## dhrs11b (Dehydrogenase/reductase (SDR family) member 11b), Danio rerio

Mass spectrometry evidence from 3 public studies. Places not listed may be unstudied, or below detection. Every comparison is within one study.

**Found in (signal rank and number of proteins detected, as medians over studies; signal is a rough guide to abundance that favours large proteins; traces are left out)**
larva  rank 1700 of 6000 (1 study)
ventricle  rank 2900 of 5000 (1 study)
atrium  rank 3200 of 5300 (1 study)
larval trunk  rank 3600 of 5700 (1 study)